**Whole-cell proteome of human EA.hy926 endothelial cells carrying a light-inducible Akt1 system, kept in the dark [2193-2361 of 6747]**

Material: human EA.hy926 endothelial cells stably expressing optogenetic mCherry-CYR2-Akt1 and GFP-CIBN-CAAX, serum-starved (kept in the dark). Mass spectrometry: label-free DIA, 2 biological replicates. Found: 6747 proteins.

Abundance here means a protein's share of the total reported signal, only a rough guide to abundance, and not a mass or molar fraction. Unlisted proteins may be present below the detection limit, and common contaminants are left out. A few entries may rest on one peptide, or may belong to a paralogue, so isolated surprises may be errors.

2193. PPA2 Inorganic pyrophosphatase 2, mitochondrial: 71 ppm
2194. GEMIN7 Gem-associated protein 7: 71 ppm
2195. SHMT1 Serine hydroxymethyltransferase, cytosolic: 71 ppm
2196. PITPNA Phosphatidylinositol transfer protein alpha isoform: 70 ppm
2197. SUPT6H Transcription elongation factor SPT6: 70 ppm
2198. DERPC Decreased expression in renal and prostate cancer protein: 70 ppm
2199. MYCBP c-Myc-binding protein: 70 ppm
2200. WDR3 WD repeat-containing protein 3: 70 ppm
2201. NUDT14 Uridine diphosphate glucose pyrophosphatase NUDT14: 70 ppm
2202. LARP7 La-related protein 7: 70 ppm
2203. TMED8 Protein TMED8: 70 ppm
2204. CSNK1A1 Casein kinase I isoform alpha: 70 ppm
2205. WASHC5 WASH complex subunit 5: 70 ppm
2206. GRB2 Growth factor receptor-bound protein 2: 70 ppm
2207. ADAM9 Disintegrin and metalloproteinase domain-containing protein 9: 70 ppm
2208. UHRF1 E3 ubiquitin-protein ligase UHRF1: 70 ppm
2209. GET4 Golgi to ER traffic protein 4 homolog: 70 ppm
2210. NHP2 H/ACA ribonucleoprotein complex subunit 2: 70 ppm
2211. NFIB Nuclear factor 1 B-type: 70 ppm
2212. PPP4R2 Serine/threonine-protein phosphatase 4 regulatory subunit 2: 70 ppm
2213. ESF1 ESF1 homolog: 70 ppm
2214. DHX8 ATP-dependent RNA helicase DHX8: 70 ppm
2215. GALNT1 Polypeptide N-acetylgalactosaminyltransferase 1: 70 ppm
2216. PHF5A PHD finger-like domain-containing protein 5A: 70 ppm
2217. SEPTIN6 Septin-6: 70 ppm
2218. ASCC3 Activating signal cointegrator 1 complex subunit 3: 70 ppm
2219. FLYWCH2 FLYWCH family member 2: 70 ppm
2220. PIN4 Peptidyl-prolyl cis-trans isomerase NIMA-interacting 4: 70 ppm
2221. TGFB1I1 Transforming growth factor beta-1-induced transcript 1 protein: 70 ppm
2222. OSTF1 Osteoclast-stimulating factor 1: 69 ppm
2223. RRP1B Ribosomal RNA processing protein 1 homolog B: 69 ppm
2224. PPP3CA Protein phosphatase 3 catalytic subunit alpha: 69 ppm
2225. AP3M1 AP-3 complex subunit mu-1: 69 ppm
2226. CYRIA CYFIP-related Rac1 interactor A: 69 ppm
2227. ANKHD1 Ankyrin repeat and KH domain-containing protein 1: 69 ppm
2228. NDUFB8 NADH dehydrogenase [ubiquinone] 1 beta subcomplex subunit 8, mitochondrial: 69 ppm
2229. HIBADH 3-hydroxyisobutyrate dehydrogenase, mitochondrial: 69 ppm
2230. GMPPB Mannose-1-phosphate guanylyltransferase catalytic subunit beta: 69 ppm
2231. GLG1 Golgi apparatus protein 1: 69 ppm
2232. TATDN1 Deoxyribonuclease TATDN1: 69 ppm
2233. EXOC4 Exocyst complex component 4: 69 ppm
2234. RABEP2 Rab GTPase-binding effector protein 2: 69 ppm
2235. GRHPR Glyoxylate reductase/hydroxypyruvate reductase: 69 ppm
2236. SF3B4 Splicing factor 3B subunit 4: 69 ppm
2237. EXOSC8 Exosome complex component RRP43: 69 ppm
2238. NAA10 N-alpha-acetyltransferase 10: 69 ppm
2239. SSU72 RNA polymerase II subunit A C-terminal domain phosphatase SSU72: 69 ppm
2240. NUP133 Nuclear pore complex protein Nup133: 69 ppm
2241. RAB18 Ras-related protein Rab-18: 69 ppm
2242. ISCU Iron-sulfur cluster assembly enzyme ISCU: 69 ppm
2243. DLGAP5 Disks large-associated protein 5: 69 ppm
2244. CBX1 Chromobox protein homolog 1: 69 ppm
2245. GTPBP4 GTP-binding protein 4: 68 ppm
2246. ASPSCR1 Tether containing UBX domain for GLUT4: 68 ppm
2247. RRP9 U3 small nucleolar RNA-interacting protein 2: 68 ppm
2248. ELMO2 Engulfment and cell motility protein 2: 68 ppm
2249. CHMP4A Charged multivesicular body protein 4a: 68 ppm
2250. RBM15 RNA-binding protein 15: 68 ppm
2251. ISOC1 Isochorismatase domain-containing protein 1: 68 ppm
2252. CDC73 Parafibromin: 68 ppm
2253. STAM Signal transducing adapter molecule 1: 68 ppm
2254. HSPA13 Heat shock 70 kDa protein 13: 68 ppm
2255. MRPS16 Small ribosomal subunit protein bS16m: 68 ppm
2256. ARRB1 Beta-arrestin-1: 68 ppm
2257. FAM136A Protein FAM136A: 68 ppm
2258. COX7B Cytochrome c oxidase subunit 7B, mitochondrial: 68 ppm
2259. ECPAS Proteasome adapter and scaffold protein ECM29: 68 ppm
2260. CCNK Cyclin-K: 68 ppm
2261. ISY1 Pre-mRNA-splicing factor ISY1 homolog: 68 ppm
2262. RER1 Protein RER1: 68 ppm
2263. TBCE Tubulin-specific chaperone E: 68 ppm
2264. CYRIB CYFIP-related Rac1 interactor B: 68 ppm
2265. FOXK1 Forkhead box protein K1: 68 ppm
2266. UBR4 E3 ubiquitin-protein ligase UBR4: 68 ppm
2267. NOL11 Nucleolar protein 11: 68 ppm
2268. PRPF3 U4/U6 small nuclear ribonucleoprotein Prp3: 68 ppm
2269. GCC1 GRIP and coiled-coil domain-containing protein 1: 68 ppm
2270. TMEM70 Transmembrane protein 70, mitochondrial: 68 ppm
2271. ALDH3A2 Aldehyde dehydrogenase family 3 member A2: 67 ppm
2272. PPP2R5E Serine/threonine-protein phosphatase 2A 56 kDa regulatory subunit epsilon isoform: 67 ppm
2273. DIABLO Diablo IAP-binding mitochondrial protein: 67 ppm
2274. STAG2 Cohesin subunit SA-2: 67 ppm
2275. NECAP2 Adaptin ear-binding coat-associated protein 2: 67 ppm
2276. TOR4A Torsin-4A: 67 ppm
2277. WASHC3 WASH complex subunit 3: 67 ppm
2278. ACBD3 Golgi resident protein GCP60: 67 ppm
2279. NME4 Nucleoside diphosphate kinase, mitochondrial: 67 ppm
2280. NELFCD Negative elongation factor C/D: 67 ppm
2281. SCAMP4 Secretory carrier-associated membrane protein 4: 67 ppm
2282. GNA13 Guanine nucleotide-binding protein subunit alpha-13: 67 ppm
2283. PLCH1 1-phosphatidylinositol 4,5-bisphosphate phosphodiesterase eta-1: 67 ppm
2284. MAP2K2 Dual specificity mitogen-activated protein kinase kinase 2: 67 ppm
2285. COPS3 COP9 signalosome complex subunit 3: 67 ppm
2286. GTF2F1 General transcription factor IIF subunit 1: 67 ppm
2287. COPS8 COP9 signalosome complex subunit 8: 67 ppm
2288. NBN Nibrin: 67 ppm
2289. SORBS3 Vinexin: 67 ppm
2290. EIF2B5 Translation initiation factor eIF2B subunit epsilon: 67 ppm
2291. PARN Poly(A)-specific ribonuclease PARN: 67 ppm
2292. NUP85 Nuclear pore complex protein Nup85: 67 ppm
2293. NELFA Negative elongation factor A: 67 ppm
2294. PAAF1 Proteasomal ATPase-associated factor 1: 67 ppm
2295. SMARCB1 SWI/SNF-related matrix-associated actin-dependent regulator of chromatin subfamily B member 1: 67 ppm
2296. AAAS Aladin: 67 ppm
2297. CFDP1 Craniofacial development protein 1: 67 ppm
2298. WASHC2C WASH complex subunit 2C: 67 ppm
2299. SRP72 Signal recognition particle subunit SRP72: 67 ppm
2300. GPRC5A Retinoic acid-induced protein 3: 67 ppm
2301. CUL3 Cullin-3: 66 ppm
2302. GADD45GIP1 Large ribosomal subunit protein mL64: 66 ppm
2303. CC2D1A Coiled-coil and C2 domain-containing protein 1A: 66 ppm
2304. CASP8 Caspase-8: 66 ppm
2305. TECR Very-long-chain enoyl-CoA reductase: 66 ppm
2306. RAB3GAP1 Rab3 GTPase-activating protein catalytic subunit: 66 ppm
2307. BRD4 Bromodomain-containing protein 4: 66 ppm
2308. ALDH6A1 Methylmalonate-semialdehyde/malonate-semialdehyde dehydrogenase [acylating], mitochondrial: 66 ppm
2309. DNLZ DNL-type zinc finger protein: 66 ppm
2310. NDUFB4 NADH dehydrogenase [ubiquinone] 1 beta subcomplex subunit 4: 66 ppm
2311. KIFBP KIF-binding protein: 66 ppm
2312. SMYD5 Protein-lysine N-trimethyltransferase SMYD5: 66 ppm
2313. DNAJC13 DnaJ homolog subfamily C member 13: 66 ppm
2314. VPS16 Vacuolar protein sorting-associated protein 16 homolog: 66 ppm
2315. GCLC Glutamate--cysteine ligase catalytic subunit: 66 ppm
2316. TACC1 Transforming acidic coiled-coil-containing protein 1: 66 ppm
2317. ELP1 Elongator complex protein 1: 66 ppm
2318. ABHD14B Putative protein-lysine deacylase ABHD14B: 66 ppm
2319. TTC1 Tetratricopeptide repeat protein 1: 66 ppm
2320. HSDL1 Inactive hydroxysteroid dehydrogenase-like protein 1: 66 ppm
2321. MMP14 Matrix metalloproteinase-14: 66 ppm
2322. STXBP3 Syntaxin-binding protein 3: 65 ppm
2323. GSDMD Gasdermin-D: 65 ppm
2324. PPP4R1 Serine/threonine-protein phosphatase 4 regulatory subunit 1: 65 ppm
2325. EFL1 Elongation factor-like GTPase 1: 65 ppm
2326. STAT3 Signal transducer and activator of transcription 3: 65 ppm
2327. CUTC Copper homeostasis protein cutC homolog: 65 ppm
2328. NFS1 Cysteine desulfurase: 65 ppm
2329. MOB4 MOB-like protein phocein: 65 ppm
2330. ARPC1A Actin-related protein 2/3 complex subunit 1A: 65 ppm
2331. EPS8L2 Epidermal growth factor receptor kinase substrate 8-like protein 2: 65 ppm
2332. ATP6V0A1 V-type proton ATPase 116 kDa subunit a 1: 65 ppm
2333. ILVBL 2-hydroxyacyl-CoA lyase 2: 65 ppm
2334. GATD1 Glutamine amidotransferase-like class 1 domain-containing protein 1: 65 ppm
2335. DHRS7 Dehydrogenase/reductase SDR family member 7: 65 ppm
2336. ARHGEF2 Rho guanine nucleotide exchange factor 2: 65 ppm
2337. GCDH Glutaryl-CoA dehydrogenase, mitochondrial: 65 ppm
2338. POLDIP3 Polymerase delta-interacting protein 3: 65 ppm
2339. TEK Angiopoietin-1 receptor: 64 ppm
2340. LRRC20 Leucine-rich repeat-containing protein 20: 64 ppm
2341. MRPL41 Large ribosomal subunit protein mL41: 64 ppm
2342. HEXA Beta-hexosaminidase subunit alpha: 64 ppm
2343. NOP10 H/ACA ribonucleoprotein complex subunit 3: 64 ppm
2344. SQSTM1 Sequestosome-1: 64 ppm
2345. NUP54 Nucleoporin p54: 64 ppm
2346. ATAD1 Outer mitochondrial transmembrane helix translocase: 64 ppm
2347. EXOSC9 Exosome complex component RRP45: 64 ppm
2348. ACAA1 3-ketoacyl-CoA thiolase, peroxisomal: 64 ppm
2349. MYO6 Unconventional myosin-VI: 64 ppm
2350. MTA1 Metastasis-associated protein MTA1: 64 ppm
2351. GLCE D-glucuronyl C5-epimerase: 64 ppm
2352. DHX36 ATP-dependent DNA/RNA helicase DHX36: 64 ppm
2353. WDR5 WD repeat-containing protein 5: 64 ppm
2354. UBE2T Ubiquitin-conjugating enzyme E2 T: 64 ppm
2355. ARF5 ADP-ribosylation factor 5: 64 ppm
2356. SUGT1 Protein SGT1 homolog: 64 ppm
2357. FTSJ3 pre-rRNA 2'-O-ribose RNA methyltransferase FTSJ3: 64 ppm
2358. SMAD3 Mothers against decapentaplegic homolog 3: 64 ppm
2359. NDUFAB1 Acyl carrier protein, mitochondrial: 64 ppm
2360. POLR1A DNA-directed RNA polymerase I subunit RPA1: 64 ppm
2361. MRPL21 Large ribosomal subunit protein bL21m: 64 ppm